**Rattus norvegicus Rab35 (Ras-related protein Rab-35)**

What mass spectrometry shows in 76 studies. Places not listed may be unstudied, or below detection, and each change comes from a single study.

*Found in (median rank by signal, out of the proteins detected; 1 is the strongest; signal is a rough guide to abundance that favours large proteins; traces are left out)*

primitive heart tube [#240 of 7100 (1 study)]
heart primordium [#340 of 7200 (1 study)]
cerebral cortex [#320 of 3900 (1 study)]
Sertoli cells [#340 of 4400 (1 study)]
NR8383 cells [#370 of 3600 (2 studies, 64 to 670)]
muscle [#310 of 1400 (1 study)]
lung [#580 of 5100 (3 studies, 460 to 1600)]
kidney tubules [#650 of 5900 (1 study)]
frontal cortex [#780 of 5800 (2 studies, 730 to 830)]
spermatocytes [#720 of 4300 (1 study)]
medial prefrontal cortex [#750 of 4500 (1 study)]
spermatids [#750 of 4200 (1 study)]
medial amygdala [#910 of 4500 (1 study)]
nucleus accumbens [#1100 of 5900 (2 studies, 540 to 1600)]
blood [#560 of 1400 (1 study)]
lateral septum [#940 of 3800 (1 study)]
brain [#870 of 3200 (9 studies, middle half 410 to 1200)]
INS-1 832/13 cells [#890 of 3200 (1 study)]
spinal cord [#1200 of 5500 (4 studies, 200 to 3700)]
NR8383 macrophages [#600 of 1300 (1 study)]
spleen [#860 of 2600 (1 study)]
oligodendrocyte precursor cells [#990 of 3400 (1 study)]
urine [#750 of 1900 (1 study)]
INS-1E cells [#1400 of 6300 (2 studies, 1100 to 1700)]
hippocampus [#1100 of 4200 (10 studies, middle half 1100 to 1200)]
cortical neurons [#1100 of 3300 (2 studies, 780 to 1400)]
neocortex [#1100 of 3300 (1 study)]
glomerulus [#1500 of 6200 (1 study)]
bone marrow mesenchymal stromal cells [#1600 of 7300 (1 study)]
thymus [#1200 of 3800 (1 study)]
heart [#1300 of 4100 (8 studies, middle half 1100 to 1500)]
neurointermediate lobe of pituitary [#1800 of 7400 (2 studies, 1500 to 2200)]
biotube graft [#860 of 1600 (1 study)]
liver [#1500 of 4600 (3 studies, 330 to 1900)]
R28 cells [#1500 of 4200 (1 study)]
testis [#1300 of 2900 (3 studies, 140 to 2900)]
INS-1 cells [#1700 of 5000 (1 study)]
kidney [#1700 of 4000 (6 studies, 160 to 5100)]
astrocytes [#1700 of 3700 (1 study)]
spinal dorsal horn [#1200 of 1700 (1 study)]
colon [#1200 of 1800 (1 study)]
heart left ventricle [#1800 of 3300 (3 studies, 550 to 2200)]
cultured neuronal cells [#2600 of 6300 (1 study)]
cardiomyocytes [#2500 of 4700 (2 studies)]
trigeminal ganglion [#2600 of 4800 (1 study)]
left atrium [#2800 of 5600 (1 study)]
right atrium [#2900 of 5700 (1 study)]
left ventricle [#3100 of 5400 (1 study)]
right ventricle [#3200 of 5300 (1 study)]

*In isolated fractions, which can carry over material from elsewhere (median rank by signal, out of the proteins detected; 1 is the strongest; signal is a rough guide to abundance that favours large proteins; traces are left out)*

brain, synaptic vesicles [#83 of 2300 (2 studies, 32 to 130)]
frontal cortex, synaptosomes [#520 of 6700 (1 study)]
L6 myoblasts, membranes [#630 of 6200 (1 study)]
INS-1E cells, membranes [#830 of 9300 (1 study)]
BxPC-3 cells, extracellular vesicles (Homo sapiens with Rattus norvegicus) [#270 of 960 (1 study)]
cultured neurons, membranes [#420 of 2300 (1 study)]
INS-1E cells, nucleus [#850 of 9300 (1 study)]
hippocampus, synaptoneurosomes [#940 of 3800 (1 study)]
INS-1E cells, cytoplasm [#1900 of 6800 (1 study)]

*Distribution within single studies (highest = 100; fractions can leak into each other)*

brain 100, lung 48, kidney 28, spleen 24, down to liver 5
lung 100, kidney 92, testis 43, skeletal muscle 35
fractions of INS-1E cells: nucleus 100, membranes 75, whole 53, cytoplasm 27

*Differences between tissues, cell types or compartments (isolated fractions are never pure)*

synaptic vesicle fraction vs synaptosome fraction — Rattus norvegicus brain — 6-fold higher (n=3)
cytoplasm vs total lysate — Rattus norvegicus INS-1E cells — 2.6-fold lower (n=3)
nucleus vs total lysate — Rattus norvegicus INS-1E cells — 1.8-fold higher (n=3)
liver vs brain — Rattus norvegicus — 20-fold lower (n=8, technical repeats)
skeletal muscle vs liver, both fresh frozen — Rattus norvegicus — 1.5-fold lower (n=4)
leg muscle vs kidney — Rattus norvegicus — 2.4-fold lower (n=4)
testis vs kidney — Rattus norvegicus — 2.1-fold lower (n=4)